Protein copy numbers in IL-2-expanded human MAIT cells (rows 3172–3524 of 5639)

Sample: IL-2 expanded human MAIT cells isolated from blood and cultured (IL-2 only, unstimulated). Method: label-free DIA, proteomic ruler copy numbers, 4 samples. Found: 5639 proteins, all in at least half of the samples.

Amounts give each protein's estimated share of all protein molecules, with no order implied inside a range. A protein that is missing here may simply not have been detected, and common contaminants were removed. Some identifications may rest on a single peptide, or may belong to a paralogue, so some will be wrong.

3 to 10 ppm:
AAGAB – Alpha- and gamma-adaptin-binding protein p34 [Q6PD74]
AARS2 – Alanine--tRNA ligase, mitochondrial [Q5JTZ9]
AARSD1 – Alanyl-tRNA editing protein Aarsd1 [Q9BTE6]
ABHD17B – Alpha/beta hydrolase domain-containing protein 17B [Q5VST6]
ABT1 – Activator of basal transcription 1 [Q9ULW3]
ACAD8 – Isobutyryl-CoA dehydrogenase, mitochondrial [Q9UKU7]
ACOT8 – Acyl-coenzyme A thioesterase 8 [O14734]
ADD3 – Gamma-adducin [Q9UEY8]
AGPAT1 – 1-acyl-sn-glycerol-3-phosphate acyltransferase alpha [Q99943]
ANKRD13A – Ankyrin repeat domain-containing protein 13A [Q8IZ07]
AP3M2 – AP-3 complex subunit mu-2 [P53677]
APOOL – MICOS complex subunit MIC27 [Q6UXV4]
ARL2BP – ADP-ribosylation factor-like protein 2-binding protein [Q9Y2Y0]
ARL8A – ADP-ribosylation factor-like protein 8A [Q96BM9]
ASCC3 – Activating signal cointegrator 1 complex subunit 3 [Q8N3C0]
ATG7 – Ubiquitin-like modifier-activating enzyme ATG7 [O95352]
ATM – Serine-protein kinase ATM [Q13315]
BAG5 – BAG family molecular chaperone regulator 5 [Q9UL15]
BCL11B – B-cell lymphoma/leukemia 11B [Q9C0K0]
BID – BH3-interacting domain death agonist [P55957]
BLOC1S4 – Biogenesis of lysosome-related organelles complex 1 subunit 4 [Q9NUP1]
BNIP1 – Vesicle transport protein SEC20 [Q12981]
BRD2 – Bromodomain-containing protein 2 [P25440]
BST2 – Bone marrow stromal antigen 2 [Q10589]
BTAF1 – TATA-binding protein-associated factor 172 [O14981]
BUD23 – 18S rRNA (guanine-N(7))-methyltransferase [O43709]
C9orf78 – Splicing factor C9orf78 [Q9NZ63]
CAMK2G – Calcium/calmodulin-dependent protein kinase type II subunit gamma [Q13555]
CARMIL2 – Capping protein, Arp2/3 and myosin-I linker protein 2 [Q6F5E8]
CARS2 – Probable cysteine--tRNA ligase, mitochondrial [Q9HA77]
CBX8 – Chromobox protein homolog 8 [Q9HC52]
CDC123 – Translation initiation factor eIF2 assembly protein [O75794]
CDC23 – Cell division cycle protein 23 homolog [Q9UJX2]
CDC27 – Cell division cycle protein 27 homolog [P30260]
CDC40 – Pre-mRNA-processing factor 17 [O60508]
CDKAL1 – Threonylcarbamoyladenosine tRNA methylthiotransferase [Q5VV42]
CENPV – Centromere protein V [Q7Z7K6]
CEPT1 – Choline/ethanolaminephosphotransferase 1 [Q9Y6K0]
CERT1 – Ceramide transfer protein [Q9Y5P4]
CHCHD4 – Mitochondrial intermembrane space import and assembly protein 40 [Q8N4Q1]
CHD1L – Chromodomain-helicase-DNA-binding protein 1-like [Q86WJ1]
CHID1 – Chitinase domain-containing protein 1 [Q9BWS9]
CIB1 – Calcium and integrin-binding protein 1 [Q99828]
CLN6 – Ceroid-lipofuscinosis neuronal protein 6 [Q9NWW5]
CLP1 – Polyribonucleotide 5'-hydroxyl-kinase Clp1 [Q92989]
CLPTM1L – Lipid scramblase CLPTM1L [Q96KA5]
CMSS1 – Protein CMSS1 [Q9BQ75]
CNNM3 – Metal transporter CNNM3 [Q8NE01]
CNOT2 – CCR4-NOT transcription complex subunit 2 [Q9NZN8]
CNOT3 – CCR4-NOT transcription complex subunit 3 [O75175]
CNOT7 – CCR4-NOT transcription complex subunit 7 [Q9UIV1]
COA7 – Cytochrome c oxidase assembly factor 7 [Q96BR5]
COIL – Coilin [P38432]
COMMD10 – COMM domain-containing protein 10 [Q9Y6G5]
COMMD3 – COMM domain-containing protein 3 [Q9UBI1]
COMMD9 – COMM domain-containing protein 9 [Q9P000]
CRYZL1 – Quinone oxidoreductase-like protein 1 [O95825]
CTDSP1 – Carboxy-terminal domain RNA polymerase II polypeptide A small phosphatase 1 [Q9GZU7]
CTDSPL2 – CTD small phosphatase-like protein 2 [Q05D32]
CUSTOS – Protein CUSTOS [Q96C57]
CWC22 – Pre-mRNA-splicing factor CWC22 homolog [Q9HCG8]
CYB5A – Cytochrome b5 [P00167]
DAXX – Death domain-associated protein 6 [Q9UER7]
DCAF1 – DDB1- and CUL4-associated factor 1 [Q9Y4B6]
DCAF13 – DDB1- and CUL4-associated factor 13 [Q9NV06]
DCP1A – mRNA-decapping enzyme 1A [Q9NPI6]
DDX52 – Probable ATP-dependent RNA helicase DDX52 [Q9Y2R4]
DDX54 – ATP-dependent RNA helicase DDX54 [Q8TDD1]
DDX56 – Probable ATP-dependent RNA helicase DDX56 [Q9NY93]
DGUOK – Deoxyguanosine kinase, mitochondrial [Q16854]
DHX36 – ATP-dependent DNA/RNA helicase DHX36 [Q9H2U1]
DMAC2L – ATP synthase subunit s, mitochondrial [Q99766]
DMAP1 – DNA methyltransferase 1-associated protein 1 [Q9NPF5]
DNAJC13 – DnaJ homolog subfamily C member 13 [O75165]
DNAJC2 – DnaJ homolog subfamily C member 2 [Q99543]
DOCK11 – Dedicator of cytokinesis protein 11 [Q5JSL3]
DUS3L – tRNA-dihydrouridine(47) synthase [NAD(P)(+)]-like [Q96G46]
DUSP23 – Dual specificity protein phosphatase 23 [Q9BVJ7]
DYNC1LI2 – Cytoplasmic dynein 1 light intermediate chain 2 [O43237]
DYNLL2 – Dynein light chain 2, cytoplasmic [Q96FJ2]
EFR3A – Protein EFR3 homolog A [Q14156]
EGLN1 – Egl nine homolog 1 [Q9GZT9]
ELOVL5 – Very long chain fatty acid elongase 5 [Q9NYP7]
ENDOD1 – Endonuclease domain-containing 1 protein [O94919]
EXOC4 – Exocyst complex component 4 [Q96A65]
EXOC7 – Exocyst complex component 7 [Q9UPT5]
FAF1 – FAS-associated factor 1 [Q9UNN5]
FCF1 – rRNA-processing protein FCF1 homolog [Q9Y324]
FIBP – Acidic fibroblast growth factor intracellular-binding protein [O43427]
FKBP15 – FK506-binding protein 15 [Q5T1M5]
FOXK1 – Forkhead box protein K1 [P85037]
FOXP3 – Forkhead box protein P3 [Q9BZS1]
GAA – Lysosomal alpha-glucosidase [P10253]
GABARAPL2 – Gamma-aminobutyric acid receptor-associated protein-like 2 [P60520]
GALK2 – N-acetylgalactosamine kinase [Q01415]
GALNT2 – Polypeptide N-acetylgalactosaminyltransferase 2 [Q10471]
GCLC – Glutamate--cysteine ligase catalytic subunit [P48506]
GGT1 – Glutathione hydrolase 1 proenzyme [P19440]
GLTP – Glycolipid transfer protein [Q9NZD2]
GNE – Bifunctional UDP-N-acetylglucosamine 2-epimerase/N-acetylmannosamine kinase [Q9Y223]
GPAA1 – GPI-anchor transamidase component GPAA1 [O43292]
GPR171 – G-protein coupled receptor 171 [O14626]
GPR89A/GPR89B – Golgi pH regulator A [B7ZAQ6]
GPRIN3 – G protein-regulated inducer of neurite outgrowth 3 [Q6ZVF9]
GTF2A2 – Transcription initiation factor IIA subunit 2 [P52657]
GTF2E1 – General transcription factor IIE subunit 1 [P29083]
GTF2E2 – Transcription initiation factor IIE subunit beta [P29084]
GTF2H4 – General transcription factor IIH subunit 4 [Q92759]
HACD4 – Very-long-chain (3R)-3-hydroxyacyl-CoA dehydratase 4 [Q5VWC8]
HACL1 – 2-hydroxyacyl-CoA lyase 1 [Q9UJ83]
HDAC3 – Histone deacetylase 3 [O15379]
HDDC3 – Guanosine-3',5'-bis(diphosphate) 3'-pyrophosphohydrolase MESH1 [Q8N4P3]
HDGFL3 – Hepatoma-derived growth factor-related protein 3 [Q9Y3E1]
HEBP1 – Heme-binding protein 1 [Q9NRV9]
HECTD3 – E3 ubiquitin-protein ligase HECTD3 [Q5T447]
HELZ – Probable helicase with zinc finger domain [P42694]
HEXIM1 – Protein HEXIM1 [O94992]
HGS – Hepatocyte growth factor-regulated tyrosine kinase substrate [O14964]
HIKESHI – Protein Hikeshi [Q53FT3]
HMOX1 – Heme oxygenase 1 [P09601]
HS2ST1 – Heparan sulfate 2-O-sulfotransferase 1 [Q7LGA3]
HSD17B11 – Estradiol 17-beta-dehydrogenase 11 [Q8NBQ5]
HSD17B8 – (3R)-3-hydroxyacyl-CoA dehydrogenase [Q92506]
HSP90AA2P – Heat shock protein HSP 90-alpha A2 [Q14568]
HUS1 – Checkpoint protein HUS1 [O60921]
HYCC1 – Hyccin [Q9BYI3]
IFIT5 – Interferon-induced protein with tetratricopeptide repeats 5 [Q13325]
IFT27 – Intraflagellar transport protein 27 homolog [Q9BW83]
IKZF2 – Zinc finger protein Helios [Q9UKS7]
INTS13 – Integrator complex subunit 13 [Q9NVM9]
INTS4 – Integrator complex subunit 4 [Q96HW7]
INTS7 – Integrator complex subunit 7 [Q9NVH2]
IRF9 – Interferon regulatory factor 9 [Q00978]
ITPRIP – Inositol 1,4,5-trisphosphate receptor-interacting protein [Q8IWB1]
IWS1 – Protein IWS1 homolog [Q96ST2]
JAK3 – Tyrosine-protein kinase JAK3 [P52333]
KAT7 – Histone acetyltransferase KAT7 [O95251]
KDELR2 – ER lumen protein-retaining receptor 2 [P33947]
KEAP1 – Kelch-like ECH-associated protein 1 [Q14145]
LARP4B – La-related protein 4B [Q92615]
LCLAT1 – Lysocardiolipin acyltransferase 1 [Q6UWP7]
LIG3 – DNA ligase 3 [P49916]
LRCH3 – DISP complex protein LRCH3 [Q96II8]
LSS – Lanosterol synthase [P48449]
LYN – Tyrosine-protein kinase Lyn [P07948]
LYRM4 – LYR motif-containing protein 4 [Q9HD34]
LYZ – Lysozyme C [P61626]
LZIC – Protein LZIC [Q8WZA0]
MAD1L1 – Mitotic spindle assembly checkpoint protein MAD1 [Q9Y6D9]
MAEA – E3 ubiquitin-protein transferase MAEA [Q7L5Y9]
MAGED2 – Melanoma-associated antigen D2 [Q9UNF1]
MAP4K4 – Mitogen-activated protein kinase kinase kinase kinase 4 [O95819]
MARK3 – MAP/microtubule affinity-regulating kinase 3 [P27448]
MCL1 – Induced myeloid leukemia cell differentiation protein Mcl-1 [Q07820]
MCRIP1 – Mapk-regulated corepressor-interacting protein 1 [C9JLW8]
MCU – Calcium uniporter protein, mitochondrial [Q8NE86]
ME1 – NADP-dependent malic enzyme [P48163]
MED17 – Mediator of RNA polymerase II transcription subunit 17 [Q9NVC6]
MED18 – Mediator of RNA polymerase II transcription subunit 18 [Q9BUE0]
MED19 – Mediator of RNA polymerase II transcription subunit 19 [A0JLT2]
METTL1 – tRNA (guanine-N(7)-)-methyltransferase [Q9UBP6]
METTL16 – RNA N(6)-adenosine-methyltransferase METTL16 [Q86W50]
METTL26 – Methyltransferase-like 26 [Q96S19]
METTL3 – N(6)-adenosine-methyltransferase catalytic subunit METTL3 [Q86U44]
MFSD5 – Molybdate-anion transporter [Q6N075]
MGME1 – Mitochondrial genome maintenance exonuclease 1 [Q9BQP7]
MLYCD – Malonyl-CoA decarboxylase, mitochondrial [O95822]
MMAA – Methylmalonic aciduria type A protein, mitochondrial [Q8IVH4]
MMUT – Methylmalonyl-CoA mutase, mitochondrial [P22033]
MPP1 – 55 kDa erythrocyte membrane protein [Q00013]
MRGBP – MRG/MORF4L-binding protein [Q9NV56]
MRM1 – rRNA methyltransferase 1, mitochondrial [Q6IN84]
MRPL16 – Large ribosomal subunit protein uL16m [Q9NX20]
MRPL33 – Large ribosomal subunit protein bL33m [O75394]
MRPL34 – Large ribosomal subunit protein bL34m [Q9BQ48]
MRPL48 – Large ribosomal subunit protein mL48 [Q96GC5]
MRPS14 – Small ribosomal subunit protein uS14m [O60783]
MRPS24 – Small ribosomal subunit protein uS3m [Q96EL2]
MRPS30 – Large ribosomal subunit protein mL65 [Q9NP92]
MT-CO1 – Cytochrome c oxidase subunit 1 [P00395]
MT-ND4 – NADH-ubiquinone oxidoreductase chain 4 [P03905]
MT-ND5 – NADH-ubiquinone oxidoreductase chain 5 [P03915]
MTMR1 – Phosphatidylinositol-3-phosphate phosphatase MTMR1 [Q13613]
MTOR – Serine/threonine-protein kinase mTOR [P42345]
MTPAP – Poly(A) RNA polymerase, mitochondrial [Q9NVV4]
NAA40 – N-alpha-acetyltransferase 40 [Q86UY6]
NAB2 – NGFI-A-binding protein 2 [Q15742]
NABP1 – SOSS complex subunit B2 [Q96AH0]
NCAPD3 – Condensin-2 complex subunit D3 [P42695]
NDC80 – Kinetochore protein NDC80 homolog [O14777]
NFS1 – Cysteine desulfurase [Q9Y697]
NFYC – Nuclear transcription factor Y subunit gamma [Q13952]
NGDN – Neuroguidin [Q8NEJ9]
NME6 – Nucleoside diphosphate kinase 6 [O75414]
NOB1 – RNA-binding protein NOB1 [Q9ULX3]
NOL6 – Nucleolar protein 6 [Q9H6R4]
NOP14 – Nucleolar protein 14 [P78316]
NPC1 – NPC intracellular cholesterol transporter 1 [O15118]
NQO2 – Ribosyldihydronicotinamide dehydrogenase [quinone] [P16083]
NSL1 – Kinetochore-associated protein NSL1 homolog [Q96IY1]
ORC3 – Origin recognition complex subunit 3 [Q9UBD5]
ORC5 – Origin recognition complex subunit 5 [O43913]
OXA1L – Mitochondrial inner membrane protein OXA1L [Q15070]
OXSM – 3-oxoacyl-[acyl-carrier-protein] synthase, mitochondrial [Q9NWU1]
P2RX4 – P2X purinoceptor 4 [Q99571]
PARP9 – Protein mono-ADP-ribosyltransferase PARP9 [Q8IXQ6]
PATL1 – Protein PAT1 homolog 1 [Q86TB9]
PBK – Lymphokine-activated killer T-cell-originated protein kinase [Q96KB5]
PCLAF – PCNA-associated factor [Q15004]
PCYOX1L – Prenylcysteine oxidase 1-like [Q8NBM8]
PDK1 – [Pyruvate dehydrogenase (acetyl-transferring)] kinase isozyme 1, mitochondrial [Q15118]
PDP1 – [Pyruvate dehydrogenase [acetyl-transferring]]-phosphatase 1, mitochondrial [Q9P0J1]
PEX3 – Peroxisomal biogenesis factor 3 [P56589]
PGGT1B – Geranylgeranyl transferase type-1 subunit beta [P53609]
PHGDH – D-3-phosphoglycerate dehydrogenase [O43175]
PHIP – PH-interacting protein [Q8WWQ0]
PI4K2A – Phosphatidylinositol 4-kinase type 2-alpha [Q9BTU6]
PIGU – GPI-anchor transamidase component PIGU [Q9H490]
PLBD2 – Putative phospholipase B-like 2 [Q8NHP8]
PLIN3 – Perilipin-3 [O60664]
PNPLA6 – Patatin-like phospholipase domain-containing protein 6 [Q8IY17]
POLR1F – DNA-directed RNA polymerase I subunit RPA43 [Q3B726]
PPAN – Suppressor of SWI4 1 homolog [Q9NQ55]
PPAT – Amidophosphoribosyltransferase [Q06203]
PPM1F – Protein phosphatase 1F [P49593]
PPP1R9B – Neurabin-2 [Q96SB3]
PPP4R1 – Serine/threonine-protein phosphatase 4 regulatory subunit 1 [Q8TF05]
PRIM2 – DNA primase large subunit [P49643]
PRPF38B – Pre-mRNA-splicing factor 38B [Q5VTL8]
PSMB5 – Proteasome subunit beta type-5 [P28074]
PSMG3 – Proteasome assembly chaperone 3 [Q9BT73]
PTPRE – Receptor-type tyrosine-protein phosphatase epsilon [P23469]
QTRT2 – Queuine tRNA-ribosyltransferase accessory subunit 2 [Q9H974]
RAB11FIP1 – Rab11 family-interacting protein 1 [Q6WKZ4]
RAB6B – Ras-related protein Rab-6B [Q9NRW1]
RBCK1 – RanBP-type and C3HC4-type zinc finger-containing protein 1 [Q9BYM8]
RBM26 – RNA-binding protein 26 [Q5T8P6]
RBM27 – RNA-binding protein 27 [Q9P2N5]
RBMS1 – RNA-binding motif, single-stranded-interacting protein 1 [P29558]
RBMXL1 – RNA binding motif protein, X-linked-like-1 [Q96E39]
RCC1L – RCC1-like G exchanging factor-like protein [Q96I51]
RCOR1 – REST corepressor 1 [Q9UKL0]
RDH13 – Retinol dehydrogenase 13 [Q8NBN7]
REPS1 – RalBP1-associated Eps domain-containing protein 1 [Q96D71]
RGS3 – Regulator of G-protein signaling 3 [P49796]
RHBDD2 – Rhomboid domain-containing protein 2 [Q6NTF9]
RHOH – Rho-related GTP-binding protein RhoH [Q15669]
RNF7 – RING-box protein 2 [Q9UBF6]
RPS19BP1 – Active regulator of SIRT1 [Q86WX3]
RRP7A – Ribosomal RNA-processing protein 7 homolog A [Q9Y3A4]
RRP8 – Ribosomal RNA-processing protein 8 [O43159]
RUSF1 – RUS family member 1 [Q96GQ5]
RWDD1 – RWD domain-containing protein 1 [Q9H446]
SAAL1 – Protein SAAL1 [Q96ER3]
SAFB2 – Scaffold attachment factor B2 [Q14151]
SBF1 – Myotubularin-related protein 5 [O95248]
SCLY – Selenocysteine lyase [Q96I15]
SCO1 – Protein SCO1 homolog, mitochondrial [O75880]
SDAD1 – Protein SDA1 homolog [Q9NVU7]
SEC16A – Protein transport protein Sec16A [O15027]
SEL1L – Protein sel-1 homolog 1 [Q9UBV2]
SELENOI – Ethanolaminephosphotransferase 1 [Q9C0D9]
SELENOK – Selenoprotein K [Q9Y6D0]
SENP3 – Sentrin-specific protease 3 [Q9H4L4]
SETD3 – Actin-histidine N-methyltransferase [Q86TU7]
SHPK – Sedoheptulokinase [Q9UHJ6]
SKAP1 – Src kinase-associated phosphoprotein 1 [Q86WV1]
SLC15A4 – Solute carrier family 15 member 4 [Q8N697]
SLC27A4 – Long-chain fatty acid transport protein 4 [Q6P1M0]
SLC33A1 – Acetyl-coenzyme A transporter 1 [O00400]
SLC35A4 – SLC35A4 upstream open reading frame protein [L0R6Q1]
SLC35B2 – Adenosine 3'-phospho 5'-phosphosulfate transporter 1 [Q8TB61]
SMARCC1 – SWI/SNF complex subunit SMARCC1 [Q92922]
SMARCD1 – SWI/SNF-related matrix-associated actin-dependent regulator of chromatin subfamily D member 1 [Q96GM5]
SNAP29 – Synaptosomal-associated protein 29 [O95721]
SNIP1 – Smad nuclear-interacting protein 1 [Q8TAD8]
SNX18 – Sorting nexin-18 [Q96RF0]
SOAT1 – Sterol O-acyltransferase 1 [P35610]
SPAG7 – Sperm-associated antigen 7 [O75391]
SPAG9 – C-Jun-amino-terminal kinase-interacting protein 4 [O60271]
SPC25 – Kinetochore protein Spc25 [Q9HBM1]
SRA1 – Steroid receptor RNA activator 1 [Q9HD15]
SREK1 – Splicing regulatory glutamine/lysine-rich protein 1 [Q8WXA9]
SRGN – Serglycin [P10124]
STAT2 – Signal transducer and activator of transcription 2 [P52630]
STAT5B – Signal transducer and activator of transcription 5B [P51692]
SUDS3 – Sin3 histone deacetylase corepressor complex component SDS3 [Q9H7L9]
SUMO3 – Small ubiquitin-related modifier 3 [P55854]
SUZ12 – Polycomb protein SUZ12 [Q15022]
SYPL1 – Synaptophysin-like protein 1 [Q16563]
TAOK3 – Serine/threonine-protein kinase TAO3 [Q9H2K8]
TBC1D2B – TBC1 domain family member 2B [Q9UPU7]
TBC1D5 – TBC1 domain family member 5 [Q92609]
TBCE – Tubulin-specific chaperone E [Q15813]
TBP – TATA-box-binding protein [P20226]
TCIRG1 – V-type proton ATPase 116 kDa subunit a 3 [Q13488]
TERF2 – Telomeric repeat-binding factor 2 [Q15554]
TEX30 – Testis-expressed protein 30 [Q5JUR7]
THEM4 – Acyl-coenzyme A thioesterase THEM4 [Q5T1C6]
THG1L – Probable tRNA(His) guanylyltransferase [Q9NWX6]
THOC5 – THO complex subunit 5 [Q13769]
THOC7 – THO complex subunit 7 [Q6I9Y2]
TLE3 – Transducin-like enhancer protein 3 [Q04726]
TMEM104 – Transmembrane protein 104 [Q8NE00]
TMEM160 – Transmembrane protein 160 [Q9NX00]
TMEM41A – Transmembrane protein 41A [Q96HV5]
TMEM65 – Transmembrane protein 65 [Q6PI78]
TOR2A – Torsin-2A [Q5JU69]
TOR3A – Torsin-3A [Q9H497]
TPX2 – Targeting protein for Xklp2 [Q9ULW0]
TREX1 – Three-prime repair exonuclease 1 [Q9NSU2]
TRIM56 – E3 ubiquitin-protein ligase TRIM56 [Q9BRZ2]
TRIM65 – E3 ubiquitin-protein ligase TRIM65 [Q6PJ69]
TRMT1 – tRNA (guanine(26)-N(2))-dimethyltransferase [Q9NXH9]
TSSC4 – U5 small nuclear ribonucleoprotein TSSC4 [Q9Y5U2]
TXNDC9 – Thioredoxin domain-containing protein 9 [O14530]
TXNL4A – Thioredoxin-like protein 4A [P83876]
UBE2E1 – Ubiquitin-conjugating enzyme E2 E1 [P51965]
UBE2G1 – Ubiquitin-conjugating enzyme E2 G1 [P62253]
UBE3A – Ubiquitin-protein ligase E3A [Q05086]
UBL4A – Ubiquitin-like protein 4A [P11441]
UBR5 – E3 ubiquitin-protein ligase UBR5 [O95071]
UEVLD – Ubiquitin-conjugating enzyme E2 variant 3 [Q8IX04]
UPF2 – Regulator of nonsense transcripts 2 [Q9HAU5]
USP4 – Ubiquitin carboxyl-terminal hydrolase 4 [Q13107]
USP9Y – Ubiquitin carboxyl-terminal hydrolase 9Y [O00507]
VAT1 – Synaptic vesicle membrane protein VAT-1 homolog [Q99536]
VCPIP1 – Deubiquitinating protein VCPIP1 [Q96JH7]
VDR – Vitamin D3 receptor [P11473]
VMP1 – Vacuole membrane protein 1 [Q96GC9]
VPS18 – Vacuolar protein sorting-associated protein 18 homolog [Q9P253]
VPS26C – Vacuolar protein sorting-associated protein 26C [O14972]
VPS33B – Vacuolar protein sorting-associated protein 33B [Q9H267]
VPS51 – Vacuolar protein sorting-associated protein 51 homolog [Q9UID3]
VTI1B – Vesicle transport through interaction with t-SNAREs homolog 1B [Q9UEU0]
WAPL – Wings apart-like protein homolog [Q7Z5K2]
WARS2 – Tryptophan--tRNA ligase, mitochondrial [Q9UGM6]
WASHC5 – WASH complex subunit 5 [Q12768]
WDHD1 – WD repeat and HMG-box DNA-binding protein 1 [O75717]
WDR37 – WD repeat-containing protein 37 [Q9Y2I8]
WDR44 – WD repeat-containing protein 44 [Q5JSH3]
WDR46 – WD repeat-containing protein 46 [O15213]
WDR55 – WD repeat-containing protein 55 [Q9H6Y2]
XPC – DNA repair protein complementing XP-C cells [Q01831]
XRCC4 – DNA repair protein XRCC4 [Q13426]
XRN1 – 5'-3' exoribonuclease 1 [Q8IZH2]
YIF1A – Protein YIF1A [O95070]
YTHDC1 – YTH domain-containing protein 1 [Q96MU7]
YTHDF2 – YTH domain-containing family protein 2 [Q9Y5A9]
ZC3H4 – Zinc finger CCCH domain-containing protein 4 [Q9UPT8]
ZNF384 – Zinc finger protein 384 [Q8TF68]
ZNF740 – Zinc finger protein 740 [Q8NDX6]
ZPR1 – Zinc finger protein ZPR1 [O75312]